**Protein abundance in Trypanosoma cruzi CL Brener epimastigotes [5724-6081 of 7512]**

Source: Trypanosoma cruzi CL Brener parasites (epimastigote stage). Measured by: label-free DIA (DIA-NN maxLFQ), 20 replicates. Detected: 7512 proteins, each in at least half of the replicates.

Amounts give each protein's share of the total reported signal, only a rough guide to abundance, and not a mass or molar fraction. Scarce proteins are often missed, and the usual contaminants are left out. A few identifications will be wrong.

5724. Tc00.1047053509805.150 – Uncharacterized protein — 8.4 ppm
5725. Tc00.1047053506147.170 – PGAP1-like protein — 8.4 ppm
5726. Tc00.1047053510155.10 – Ig-like domain-containing protein — 8.4 ppm
5727. Tc00.1047053508347.110 – Uncharacterized protein — 8.4 ppm
5728. Tc00.1047053506297.50 – Kinesin, putative — 8.4 ppm
5729. Tc00.1047053510265.100 – Uncharacterized protein — 8.4 ppm
5730. Tc00.1047053511127.180 – Uncharacterized protein — 8.4 ppm
5731. Tc00.1047053503779.100 – COP9 signalosome complex subunit 4 — 8.4 ppm
5732. Tc00.1047053510659.230 – Uncharacterized protein — 8.4 ppm
5733. Tc00.1047053506465.10 – Methyltransferase — 8.4 ppm
5734. Tc00.1047053510517.30 – Uncharacterized protein — 8.4 ppm
5735. Tc00.1047053503835.10 – Uncharacterized protein — 8.4 ppm
5736. Tc00.1047053508443.60 – Uncharacterized protein — 8.4 ppm
5737. Tc00.1047053506493.90 – Calpain cysteine peptidase, putative — 8.3 ppm
5738. Tc00.1047053511261.50 – Uncharacterized protein — 8.3 ppm
5739. Tc00.1047053506941.80 – Tubulin-tyrosine ligase-like protein, putative — 8.3 ppm
5740. Tc00.1047053506203.70 – RNA helicase — 8.3 ppm
5741. Tc00.1047053511353.20 – Uncharacterized protein — 8.3 ppm
5742. Tc00.1047053509893.10 – FERM domain-containing protein — 8.3 ppm
5743. Tc00.1047053507709.100 – Protein phosphatase 2A regulatory subunit, putative — 8.3 ppm
5744. Tc00.1047053506885.260 – Uncharacterized protein — 8.3 ppm
5745. Tc00.1047053510031.20 – Complex 1 LYR protein domain-containing protein — 8.3 ppm
5746. Tc00.1047053507885.10 – RNA-binding protein, putative — 8.3 ppm
5747. Tc00.1047053510331.10 – Trans-sialidase, putative — 8.3 ppm
5748. Tc00.1047053508307.180 – CDC16 — 8.3 ppm
5749. Tc00.1047053504147.170 – Spindle pole body component — 8.2 ppm
5750. Tc00.1047053511217.170 – Uncharacterized protein — 8.2 ppm
5751. Tc00.1047053509539.40 – Uncharacterized protein — 8.2 ppm
5752. Tc00.1047053510515.100 – Coronin — 8.2 ppm
5753. Tc00.1047053506929.40 – Target SNARE, putative — 8.2 ppm
5754. Tc00.1047053511279.50 – Uncharacterized protein — 8.2 ppm
5755. Tc00.1047053506435.420 – EF-hand domain-containing protein — 8.2 ppm
5756. Tc00.1047053509601.110 – STAS domain-containing protein — 8.2 ppm
5757. Tc00.1047053506905.10 – Uncharacterized protein — 8.2 ppm
5758. Tc00.1047053508851.120 – ADP-ribosylation factor GTPase activating protein, putative — 8.2 ppm
5759. Tc00.1047053506529.150 – Uncharacterized protein — 8.2 ppm
5760. Tc00.1047053510901.50 – Kinesin-like protein — 8.2 ppm
5761. Tc00.1047053510299.79 – Protein phosphatase 2C, putative — 8.2 ppm
5762. Tc00.1047053506367.89 – Uncharacterized protein — 8.2 ppm
5763. Tc00.1047053510241.100 – Uncharacterized protein — 8.2 ppm
5764. Tc00.1047053509695.10 – aspartate--tRNA ligase — 8.2 ppm
5765. Tc00.1047053503489.20 – Uncharacterized protein — 8.2 ppm
5766. Tc00.1047053506925.200 – Uncharacterized protein — 8.2 ppm
5767. Tc00.1047053503487.40 – Uncharacterized protein — 8.2 ppm
5768. Tc00.1047053508317.30 – Uncharacterized protein — 8.2 ppm
5769. Tc00.1047053511713.30 – Uncharacterized protein — 8.2 ppm
5770. Tc00.1047053507765.40 – Uncharacterized protein — 8.2 ppm
5771. Tc00.1047053509819.10 – Uncharacterized protein — 8.2 ppm
5772. Tc00.1047053507667.11 – GPI ethanolamine phosphate transferase 3 — 8.2 ppm
5773. Tc00.1047053511033.10 – Uncharacterized protein — 8.2 ppm
5774. Tc00.1047053506295.30 – Uncharacterized protein — 8.2 ppm
5775. Tc00.1047053510121.130 – Serine/threonine protein kinase, putative — 8.2 ppm
5776. Tc00.1047053511283.184 – Uncharacterized protein — 8.2 ppm
5777. Tc00.1047053507209.30 – Dpy-30 motif containing protein — 8.2 ppm
5778. Tc00.1047053506885.354 – Uncharacterized protein — 8.1 ppm
5779. Tc00.1047053508899.90 – Uncharacterized protein — 8.1 ppm
5780. Tc00.1047053509507.30 – Uncharacterized protein — 8.1 ppm
5781. Tc00.1047053506275.90 – RCC1-like domain-containing protein — 8.1 ppm
5782. Tc00.1047053510311.20 – Uncharacterized protein — 8.1 ppm
5783. Tc00.1047053507993.310 – Transporter, putative — 8.1 ppm
5784. Tc00.1047053508951.10 – Pentatricopeptide repeat domain containing protein — 8.1 ppm
5785. Tc00.1047053506989.180 – U3 small nucleolar ribonucleoprotein protein MPP10, putative — 8.1 ppm
5786. Tc00.1047053504089.14 – Uncharacterized protein — 8.1 ppm
5787. Tc00.1047053511277.84 – Dynein light chain, putative — 8.1 ppm
5788. Tc00.1047053509053.80 – Autophagy protein ATG5 UblA domain-containing protein — 8.1 ppm
5789. Tc00.1047053506287.80 – FYVE-type domain-containing protein — 8.1 ppm
5790. Tc00.1047053504251.9 – Peroxisomal ATPase PEX6 — 8.1 ppm
5791. Tc00.1047053506239.40 – RING-type E3 ubiquitin transferase — 8.1 ppm
5792. Tc00.1047053510073.90 – Uncharacterized protein — 8.1 ppm
5793. Tc00.1047053509859.20 – Uncharacterized protein — 8.1 ppm
5794. Tc00.1047053507519.70 – Uncharacterized protein — 8.1 ppm
5795. Tc00.1047053503419.60 – Enriched in surface-labeled proteome protein 15 — 8.1 ppm
5796. Tc00.1047053506559.280 – Uncharacterized protein — 8.1 ppm
5797. Tc00.1047053505939.70 – FHA domain-containing protein — 8.1 ppm
5798. Tc00.1047053510861.110 – Glycosyltransferase — 8.1 ppm
5799. Tc00.1047053511865.19 – ferroxidase — 8.1 ppm
5800. Tc00.1047053504797.140 – CLC-type chloride channel, putative — 8 ppm
5801. Tc00.1047053506147.220 – Uncharacterized protein — 8 ppm
5802. Tc00.1047053509459.60 – Na/H antiporter-like protein, putative — 8 ppm
5803. Tc00.1047053503887.60 – Glycerolphosphate mutase, putative — 8 ppm
5804. Tc00.1047053509911.130 – Flagellum attachment zone protein 14 — 8 ppm
5805. Tc00.1047053503723.80 – Conserved oligomeric Golgi complex subunit 7 — 8 ppm
5806. Tc00.1047053509641.70 – Leucine-rich repeat protein (LRRP) — 8 ppm
5807. Tc00.1047053506577.130 – Protein phosphatase 2A regulatory subunit, putative — 8 ppm
5808. Tc00.1047053511467.16 – RING-type domain-containing protein — 8 ppm
5809. Tc00.1047053509029.70 – Leucine-rich repeat protein, putative — 8 ppm
5810. Tc00.1047053508175.350 – C3H1-type domain-containing protein — 8 ppm
5811. Tc00.1047053507811.120 – Myosin heavy chain MYA2-related, putative — 8 ppm
5812. Tc00.1047053506699.9 – Uncharacterized protein — 8 ppm
5813. Tc00.1047053507081.60 – Helicase-like protein, putative — 8 ppm
5814. Tc00.1047053503521.39 – Mitochondrial carrier protein, putative — 8 ppm
5815. Tc00.1047053510303.230 – peptidyl-tRNA hydrolase — 8 ppm
5816. Tc00.1047053503955.60 – Uncharacterized protein — 8 ppm
5817. Tc00.1047053510421.180 – non-specific serine/threonine protein kinase — 8 ppm
5818. Tc00.1047053508777.110 – Glucosidase II beta subunit-like protein — 8 ppm
5819. Tc00.1047053509805.40 – Methyltransferase, putative — 8 ppm
5820. Tc00.1047053511899.20 – Pentacotripeptide-repeat region of PRORP domain-containing protein — 8 ppm
5821. Tc00.1047053511867.120 – Uncharacterized protein — 8 ppm
5822. Tc00.1047053504165.20 – RRM domain-containing protein — 8 ppm
5823. Tc00.1047053506795.60 – FYVE-type domain-containing protein — 8 ppm
5824. Tc00.1047053507771.60 – Uncharacterized protein — 8 ppm
5825. Tc00.1047053506543.100 – Uncharacterized protein — 8 ppm
5826. Tc00.1047053511075.50 – Uncharacterized protein — 8 ppm
5827. Tc00.1047053509267.70 – Uncharacterized protein — 8 ppm
5828. Tc00.1047053504105.180 – Uncharacterized protein — 7.9 ppm
5829. Tc00.1047053510519.120 – Uncharacterized protein — 7.9 ppm
5830. Tc00.1047053503999.100 – Phospholipid-transporting ATPase — 7.9 ppm
5831. Tc00.1047053510723.20 – Uncharacterized protein — 7.9 ppm
5832. Tc00.1047053510099.10 – Uncharacterized protein — 7.9 ppm
5833. Tc00.1047053505943.20 – Oxidoreductase, putative — 7.9 ppm
5834. Tc00.1047053506415.30 – Uncharacterized protein — 7.9 ppm
5835. Tc00.1047053510533.220 – type II protein arginine methyltransferase — 7.9 ppm
5836. Tc00.1047053504827.140 – Uncharacterized protein — 7.9 ppm
5837. Tc00.1047053508601.100 – Uncharacterized protein — 7.9 ppm
5838. Tc00.1047053508041.40 – Methyltransferase — 7.9 ppm
5839. Tc00.1047053506469.110 – Uncharacterized protein — 7.9 ppm
5840. Tc00.1047053508543.70 – Uncharacterized protein — 7.9 ppm
5841. Tc00.1047053509647.80 – YEATS domain-containing protein — 7.9 ppm
5842. Tc00.1047053507017.50 – Polynucleotide kinase 3'-phosphatase, putative — 7.9 ppm
5843. Tc00.1047053511529.120 – Uncharacterized protein — 7.9 ppm
5844. Tc00.1047053414517.9 – Uncharacterized protein — 7.9 ppm
5845. Tc00.1047053510001.40 – Asparagine synthase — 7.9 ppm
5846. Tc00.1047053509967.10 – Uncharacterized protein — 7.9 ppm
5847. Tc00.1047053508175.110 – Damage-control phosphatase ARMT1-like metal-binding domain-containing protein — 7.9 ppm
5848. Tc00.1047053506885.280 – non-specific serine/threonine protein kinase — 7.9 ppm
5849. Tc00.1047053504047.34 – acylphosphatase — 7.9 ppm
5850. Tc00.1047053506775.130 – Uncharacterized protein — 7.9 ppm
5851. Tc00.1047053511815.50 – C3H1-type domain-containing protein — 7.9 ppm
5852. Tc00.1047053510823.60 – Pseudouridine synthase RsuA/RluA-like domain-containing protein — 7.9 ppm
5853. Tc00.1047053506227.110 – Uncharacterized protein — 7.8 ppm
5854. Tc00.1047053507083.70 – Iron-sulfur assembly protein 1 — 7.8 ppm
5855. Tc00.1047053507641.50 – Mucin-associated surface protein (MASP) — 7.8 ppm
5856. Tc00.1047053510101.250 – Uncharacterized protein — 7.8 ppm
5857. Tc00.1047053510283.150 – Uncharacterized protein — 7.8 ppm
5858. Tc00.1047053506193.20 – Cleft lip and palate transmembrane protein 1 (CLPTM1) — 7.8 ppm
5859. Tc00.1047053510749.4 – Ubiquitin-protein ligase, putative — 7.8 ppm
5860. Tc00.1047053503939.30 – Uncharacterized protein — 7.8 ppm
5861. Tc00.1047053510525.130 – EF-hand domain-containing protein — 7.8 ppm
5862. Tc00.1047053504179.80 – Uncharacterized protein — 7.8 ppm
5863. Tc00.1047053511199.20 – Uncharacterized protein — 7.8 ppm
5864. Tc00.1047053508265.30 – Uncharacterized protein — 7.8 ppm
5865. Tc00.1047053510031.9 – U5 small nuclear ribonucleoprotein component, putative — 7.8 ppm
5866. Tc00.1047053503657.50 – RING-type domain-containing protein — 7.8 ppm
5867. Tc00.1047053510253.20 – Acyltransferase 3 domain-containing protein — 7.8 ppm
5868. Tc00.1047053508029.30 – ATP-dependent RNA helicase — 7.8 ppm
5869. Tc00.1047053510293.50 – DnaJ chaperone protein, putative — 7.8 ppm
5870. Tc00.1047053509715.70 – tetrahydrofolate synthase — 7.8 ppm
5871. Tc00.1047053509065.20 – Mitogen-activated protein kinase 5, putative — 7.8 ppm
5872. Tc00.1047053507927.50 – Metallo-beta-lactamase superfamily, putative — 7.8 ppm
5873. Tc00.1047053504143.20 – Transmembrane protein — 7.8 ppm
5874. Tc00.1047053506543.40 – D-alanyl-glycyl endopeptidase-like protein — 7.8 ppm
5875. Tc00.1047053510761.4 – Uncharacterized protein — 7.7 ppm
5876. Tc00.1047053511431.30 – Uncharacterized protein — 7.7 ppm
5877. Tc00.1047053507063.270 – histone deacetylase — 7.7 ppm
5878. Tc00.1047053504827.60 – Uncharacterized protein — 7.7 ppm
5879. Tc00.1047053508545.20 – Transmembrane protein — 7.7 ppm
5880. Tc00.1047053440099.10 – Uncharacterized protein — 7.7 ppm
5881. Tc00.1047053511491.30 – SUN domain-containing protein — 7.7 ppm
5882. Tc00.1047053508461.100 – Uncharacterized protein — 7.7 ppm
5883. Tc00.1047053504741.30 – Protein phosphatase 2C, putative — 7.7 ppm
5884. Tc00.1047053510719.230 – Uncharacterized protein — 7.7 ppm
5885. Tc00.1047053507711.320 – DNA mismatch repair protein MSH2, putative — 7.7 ppm
5886. Tc00.1047053509985.40 – RNase III domain-containing protein — 7.7 ppm
5887. Tc00.1047053506147.120 – Uncharacterized protein — 7.7 ppm
5888. Tc00.1047053506251.110 – Uncharacterized protein — 7.7 ppm
5889. Tc00.1047053506471.19 – Vesicle transport protein — 7.7 ppm
5890. Tc00.1047053511001.210 – Uncharacterized protein — 7.7 ppm
5891. Tc00.1047053511751.150 – Uncharacterized protein — 7.7 ppm
5892. Tc00.1047053511127.230 – CHASE domain-containing protein — 7.7 ppm
5893. Tc00.1047053511153.60 – Palmitoyltransferase — 7.7 ppm
5894. Tc00.1047053508409.240 – Uncharacterized protein — 7.7 ppm
5895. Tc00.1047053504797.20 – COX assembly mitochondrial protein — 7.7 ppm
5896. Tc00.1047053508707.140 – Phosphatidate cytidylyltransferase-like protein, putative — 7.7 ppm
5897. Tc00.1047053506475.80 – WD40 repeat-containing protein — 7.7 ppm
5898. Tc00.1047053505193.20 – Uncharacterized protein — 7.6 ppm
5899. Tc00.1047053508707.30 – SEC7 domain-containing protein — 7.6 ppm
5900. Tc00.1047053506297.310 – Membrane insertase YidC/Oxa/ALB C-terminal domain-containing protein — 7.6 ppm
5901. Tc00.1047053508781.40 – Uncharacterized protein — 7.6 ppm
5902. Tc00.1047053511809.80 – Cyclic nucleotide-binding domain-containing protein — 7.6 ppm
5903. Tc00.1047053511867.90 – SET domain-containing protein — 7.6 ppm
5904. Tc00.1047053510257.50 – Uncharacterized protein — 7.6 ppm
5905. Tc00.1047053510089.90 – Uncharacterized protein — 7.6 ppm
5906. Tc00.1047053511573.20 – Uncharacterized protein — 7.6 ppm
5907. Tc00.1047053510357.150 – Uncharacterized protein — 7.6 ppm
5908. Tc00.1047053510351.140 – Uncharacterized protein — 7.6 ppm
5909. Tc00.1047053509235.10 – Hexosyltransferase — 7.6 ppm
5910. Tc00.1047053507993.320 – RNA-binding protein 27 — 7.6 ppm
5911. Tc00.1047053506953.40 – Uncharacterized protein — 7.6 ppm
5912. Tc00.1047053510973.50 – MMS19 nucleotide excision repair protein — 7.6 ppm
5913. Tc00.1047053506925.230 – Uncharacterized protein — 7.6 ppm
5914. Tc00.1047053505101.30 – Kinetoplastid kinetochore protein 11 — 7.6 ppm
5915. Tc00.1047053510857.30 – Uncharacterized protein — 7.6 ppm
5916. Tc00.1047053507093.184 – G domain-containing protein — 7.6 ppm
5917. Tc00.1047053504741.100 – Uncharacterized protein — 7.6 ppm
5918. Tc00.1047053508543.80 – Kinetoplastid kinetochore protein 9 — 7.6 ppm
5919. Tc00.1047053510257.70 – Uncharacterized protein — 7.5 ppm
5920. Tc00.1047053510741.220 – AttH domain-containing protein — 7.5 ppm
5921. Tc00.1047053506469.120 – Uncharacterized protein — 7.5 ppm
5922. Tc00.1047053509109.50 – Uncharacterized protein — 7.5 ppm
5923. Tc00.1047053509611.189 – Uncharacterized protein — 7.5 ppm
5924. Tc00.1047053508153.230 – EF-hand domain-containing protein — 7.5 ppm
5925. Tc00.1047053507837.100 – DUF4456 domain-containing protein — 7.5 ppm
5926. Tc00.1047053509767.215 – Vesicle transport v-SNARE 11, putative — 7.5 ppm
5927. Tc00.1047053510667.90 – PH domain-containing protein — 7.5 ppm
5928. Tc00.1047053508601.110 – Uncharacterized protein — 7.5 ppm
5929. Tc00.1047053508355.280 – Uncharacterized protein — 7.5 ppm
5930. Tc00.1047053507041.120 – Variant-surface-glycoprotein phospholipase C, putative — 7.5 ppm
5931. Tc00.1047053506579.90 – Uncharacterized protein — 7.5 ppm
5932. Tc00.1047053510535.70 – Uncharacterized protein — 7.5 ppm
5933. Tc00.1047053506753.190 – SET domain-containing protein — 7.5 ppm
5934. Tc00.1047053506413.89 – Trans-sialidase, putative — 7.5 ppm
5935. Tc00.1047053503823.120 – Uncharacterized protein — 7.5 ppm
5936. Tc00.1047053510431.70 – Histone-lysine N-methyltransferase, H3 lysine-79 specific — 7.5 ppm
5937. Tc00.1047053510877.90 – CNNM transmembrane domain-containing protein — 7.4 ppm
5938. Tc00.1047053506155.99 – MRH domain-containing protein — 7.4 ppm
5939. Tc00.1047053511293.90 – Uncharacterized protein — 7.4 ppm
5940. Tc00.1047053510735.20 – Uncharacterized protein — 7.4 ppm
5941. Tc00.1047053507711.230 – Uncharacterized protein — 7.4 ppm
5942. Tc00.1047053511435.40 – Uncharacterized protein — 7.4 ppm
5943. Tc00.1047053509913.10 – 3-methylcrotonyl-CoA carboxylase, putative — 7.4 ppm
5944. Tc00.1047053510303.170 – Leucine-rich repeat protein (LRRP) — 7.4 ppm
5945. Tc00.1047053511725.134 – Mitochondrial carrier protein, putative — 7.4 ppm
5946. Tc00.1047053509215.30 – P53 and DNA damage-regulated protein 1 — 7.4 ppm
5947. Tc00.1047053446067.9 – Uncharacterized protein — 7.4 ppm
5948. Tc00.1047053508777.130 – PH domain-containing protein — 7.4 ppm
5949. Tc00.1047053510519.20 – Uncharacterized protein — 7.4 ppm
5950. Tc00.1047053507485.120 – Tuzin — 7.4 ppm
5951. Tc00.1047053508461.146 – Uncharacterized protein — 7.4 ppm
5952. Tc00.1047053504717.20 – Nucleoporin — 7.4 ppm
5953. Tc00.1047053506469.148 – Uncharacterized protein — 7.4 ppm
5954. Tc00.1047053510123.30 – DNA repair protein, putative — 7.4 ppm
5955. Tc00.1047053507849.70 – Uncharacterized protein — 7.3 ppm
5956. Tc00.1047053504153.260 – Flagellum attachment zone protein 12 — 7.3 ppm
5957. Tc00.1047053509809.30 – Uncharacterized protein — 7.3 ppm
5958. Tc00.1047053503833.60 – t-SNARE coiled-coil homology domain-containing protein — 7.3 ppm
5959. Tc00.1047053507479.51 – Beta galactofuranosyl glycosyltransferase, putative — 7.3 ppm
5960. Tc00.1047053511159.30 – Uncharacterized protein — 7.3 ppm
5961. Tc00.1047053506357.80 – PDZ domain-containing protein — 7.3 ppm
5962. Tc00.1047053504257.60 – S-adenosylmethionine decarboxylase proenzyme, putative — 7.3 ppm
5963. Tc00.1047053509453.20 – Uncharacterized protein — 7.3 ppm
5964. Tc00.1047053506991.10 – J domain-containing protein — 7.3 ppm
5965. Tc00.1047053508951.60 – Uncharacterized protein — 7.3 ppm
5966. Tc00.1047053507063.120 – Uncharacterized protein — 7.3 ppm
5967. Tc00.1047053507099.60 – Uncharacterized protein — 7.3 ppm
5968. Tc00.1047053511513.30 – Uncharacterized protein — 7.3 ppm
5969. Tc00.1047053511071.20 – Uncharacterized protein — 7.3 ppm
5970. Tc00.1047053506195.150 – Uncharacterized protein — 7.3 ppm
5971. Tc00.1047053506163.50 – Saccharopine dehydrogenase NADP binding domain-containing protein — 7.3 ppm
5972. Tc00.1047053508857.100 – U3 small nucleolar RNA-associated protein 25 — 7.3 ppm
5973. Tc00.1047053508569.130 – 6-phosphofructo-2-kinase/fructose-2, 6-biphosphatase, putative — 7.3 ppm
5974. Tc00.1047053504045.30 – Uncharacterized protein — 7.3 ppm
5975. Tc00.1047053508831.110 – non-specific serine/threonine protein kinase — 7.3 ppm
5976. Tc00.1047053505193.74 – PQ loop repeat protein — 7.3 ppm
5977. Tc00.1047053508973.110 – Uncharacterized protein — 7.3 ppm
5978. Tc00.1047053503455.10 – Chaperone DnaJ protein, putative — 7.3 ppm
5979. Tc00.1047053506469.100 – Uncharacterized protein — 7.3 ppm
5980. Tc00.1047053506855.170 – Leucine-rich repeat protein (LRRP) — 7.3 ppm
5981. Tc00.1047053509713.20 – Nodulin-like domain-containing protein — 7.3 ppm
5982. Tc00.1047053509105.20 – Palmitoyltransferase — 7.2 ppm
5983. Tc00.1047053503809.130 – PDZ domain-containing protein — 7.2 ppm
5984. Tc00.1047053503939.10 – N-alpha-acetyltransferase 60 — 7.2 ppm
5985. Tc00.1047053506605.100 – K Homology domain-containing protein — 7.2 ppm
5986. Tc00.1047053510101.190 – Uncharacterized protein — 7.2 ppm
5987. Tc00.1047053508397.20 – Uncharacterized protein — 7.2 ppm
5988. Tc00.1047053511557.60 – Protein UXT — 7.2 ppm
5989. Tc00.1047053509789.50 – Rab-like GTPase activating protein, putative — 7.2 ppm
5990. Tc00.1047053508637.160 – Dual specificity protein phosphatase, putative — 7.2 ppm
5991. Tc00.1047053503975.60 – Uncharacterized protein — 7.2 ppm
5992. Tc00.1047053509581.5 – Retrotransposon hot spot (RHS) protein, putative — 7.2 ppm
5993. Tc00.1047053511277.280 – Uncharacterized protein — 7.2 ppm
5994. Tc00.1047053508857.30 – Trans-sialidase, putative — 7.2 ppm
5995. Tc00.1047053509215.16 – phosphatidylinositol N-acetylglucosaminyltransferase — 7.2 ppm
5996. Tc00.1047053511439.120 – Aminopeptidase, putative — 7.2 ppm
5997. Tc00.1047053506605.70 – Exocyst complex component EXOC2/Sec5 N-terminal domain-containing protein — 7.2 ppm
5998. Tc00.1047053511585.140 – Uncharacterized protein — 7.2 ppm
5999. Tc00.1047053507515.110 – Uncharacterized protein — 7.2 ppm
6000. Tc00.1047053508461.300 – SP-RING-type domain-containing protein — 7.1 ppm
6001. Tc00.1047053510407.100 – Uncharacterized protein — 7.1 ppm
6002. Tc00.1047053511545.170 – Guanine nucleotide-binding protein subunit beta-like protein — 7.1 ppm
6003. Tc00.1047053509835.10 – RING-type E3 ubiquitin transferase — 7.1 ppm
6004. Tc00.1047053511751.110 – Uncharacterized protein — 7.1 ppm
6005. Tc00.1047053506743.100 – Uncharacterized protein — 7.1 ppm
6006. Tc00.1047053510477.100 – Mucin-associated surface protein (MASP), putative — 7.1 ppm
6007. Tc00.1047053506579.60 – Uncharacterized protein — 7.1 ppm
6008. Tc00.1047053510121.150 – Protein kinase, putative — 7.1 ppm
6009. Tc00.1047053509331.134 – Trypanothione synthetase, putative — 7.1 ppm
6010. Tc00.1047053508199.80 – EF hand, putative — 7.1 ppm
6011. Tc00.1047053509151.40 – Inorganic polyphosphate/ATP-NAD kinase, putative — 7.1 ppm
6012. Tc00.1047053506517.50 – Uncharacterized protein — 7.1 ppm
6013. Tc00.1047053506337.10 – Vacuolar protein sorting-associated protein-like, putative — 7.1 ppm
6014. Tc00.1047053510719.80 – Uncharacterized protein — 7.1 ppm
6015. Tc00.1047053509575.30 – Uncharacterized protein — 7.1 ppm
6016. Tc00.1047053511857.80 – AMP deaminase, putative — 7.1 ppm
6017. Tc00.1047053510359.180 – Uncharacterized protein — 7.1 ppm
6018. Tc00.1047053506435.460 – Uncharacterized protein — 7.1 ppm
6019. Tc00.1047053507717.20 – Uncharacterized protein — 7.1 ppm
6020. Tc00.1047053511907.40 – Uncharacterized protein — 7.1 ppm
6021. Tc00.1047053506737.40 – C2 domain-containing protein — 7.1 ppm
6022. Tc00.1047053506301.40 – ATP synthase regulation protein NCA2 — 7.1 ppm
6023. Tc00.1047053511733.50 – BSD domain-containing protein — 7.1 ppm
6024. Tc00.1047053510121.50 – Calmodulin, putative — 7.1 ppm
6025. Tc00.1047053506531.20 – Substrate of Polo-like kinase in the basal body 1 — 7.1 ppm
6026. Tc00.1047053509157.230 – Uncharacterized protein — 7.1 ppm
6027. Tc00.1047053504075.6 – Dual specificity protein phosphatase, putative — 7.1 ppm
6028. Tc00.1047053506753.140 – Sulfurtransferase — 7.1 ppm
6029. Tc00.1047053507053.90 – GAF domain-containing protein — 7.1 ppm
6030. Tc00.1047053511903.240 – PPIase cyclophilin-type domain-containing protein — 7.1 ppm
6031. Tc00.1047053504427.190 – Uncharacterized protein — 7.1 ppm
6032. Tc00.1047053509941.100 – 2,4-dienoyl-coa reductase FADH1, putative — 7.1 ppm
6033. Tc00.1047053510603.130 – Fragile site-associated protein C-terminal domain-containing protein — 7 ppm
6034. Tc00.1047053511803.30 – Methyltransferase type 11 domain-containing protein — 7 ppm
6035. Tc00.1047053509157.250 – Uncharacterized protein — 7 ppm
6036. Tc00.1047053506041.40 – Uncharacterized protein — 7 ppm
6037. Tc00.1047053506575.60 – diacylglycerol kinase (ATP) — 7 ppm
6038. Tc00.1047053511239.130 – Chromo domain-containing protein — 7 ppm
6039. Tc00.1047053504033.210 – Uncharacterized protein — 7 ppm
6040. Tc00.1047053508637.66 – CID domain-containing protein — 7 ppm
6041. Tc00.1047053509109.140 – AB hydrolase-1 domain-containing protein — 7 ppm
6042. Tc00.1047053508153.980 – Ubiquitin-like domain-containing protein — 7 ppm
6043. Tc00.1047053509051.40 – Adenosine kinase — 7 ppm
6044. Tc00.1047053511527.9 – B30.2/SPRY domain-containing protein — 7 ppm
6045. Tc00.1047053511299.79 – Oxidoreductase, putative — 7 ppm
6046. Tc00.1047053503909.90 – TLC domain-containing protein — 7 ppm
6047. Tc00.1047053509733.90 – Uncharacterized protein — 7 ppm
6048. Tc00.1047053508479.160 – VPS9 domain-containing protein — 7 ppm
6049. Tc00.1047053507389.50 – Uncharacterized protein — 7 ppm
6050. Tc00.1047053506567.60 – ABC transporter, putative — 7 ppm
6051. Tc00.1047053508397.79 – Uncharacterized protein — 7 ppm
6052. Tc00.1047053508777.170 – tRNA(Phe) 7-[(3-amino-3-carboxypropyl)-4-demethylwyosine(37)-N(4)]-methyltransferase — 7 ppm
6053. Tc00.1047053510283.70 – Glycosyl hydrolase-like protein, putative — 7 ppm
6054. Tc00.1047053510729.180 – SET domain-containing protein — 7 ppm
6055. Tc00.1047053506871.10 – PROP1-like PPR domain-containing protein — 7 ppm
6056. Tc00.1047053507087.50 – SAM-dependent MTase RsmB/NOP-type domain-containing protein — 7 ppm
6057. Tc00.1047053506155.40 – MI domain-containing protein — 7 ppm
6058. Tc00.1047053504111.30 – CH-like domain-containing protein — 7 ppm
6059. Tc00.1047053507077.40 – P21-C-terminal region-binding protein — 7 ppm
6060. Tc00.1047053504047.20 – Uncharacterized protein — 7 ppm
6061. Tc00.1047053507007.40 – Transmembrane protein — 7 ppm
6062. Tc00.1047053510903.20 – Uncharacterized protein — 7 ppm
6063. Tc00.1047053508443.40 – Uncharacterized protein — 7 ppm
6064. Tc00.1047053509859.50 – Transmembrane protein — 6.9 ppm
6065. Tc00.1047053506127.130 – C2 NT-type domain-containing protein — 6.9 ppm
6066. Tc00.1047053508593.80 – SET domain-containing protein — 6.9 ppm
6067. Tc00.1047053506895.20 – BSD domain-containing protein — 6.9 ppm
6068. Tc00.1047053506999.70 – Chaperone DnaJ protein, putative — 6.9 ppm
6069. Tc00.1047053506649.30 – Uncharacterized protein — 6.9 ppm
6070. Tc00.1047053508239.30 – Neurobeachin/beige-like protein, putative — 6.9 ppm
6071. Tc00.1047053509875.250 – RING-type domain-containing protein — 6.9 ppm
6072. Tc00.1047053508303.40 – Fe2OG dioxygenase domain-containing protein — 6.9 ppm
6073. Tc00.1047053511507.20 – Uncharacterized protein — 6.9 ppm
6074. Tc00.1047053407335.9 – Phosphatidylserine decarboxylase, putative — 6.9 ppm
6075. Tc00.1047053509073.10 – Trypanosoma Tc-38 (p38) protein domain-containing protein — 6.9 ppm
6076. Tc00.1047053508075.20 – DNA repair protein, putative — 6.9 ppm
6077. Tc00.1047053510729.90 – Protein FAM184A/B N-terminal domain-containing protein — 6.9 ppm
6078. Tc00.1047053504017.70 – Uncharacterized protein — 6.9 ppm
6079. Tc00.1047053511871.130 – Retrotransposon hot spot (RHS) protein, putative — 6.9 ppm
6080. Tc00.1047053509023.130 – DNA replication licensing factor MCM4 — 6.9 ppm
6081. Tc00.1047053511821.80 – Uncharacterized protein — 6.9 ppm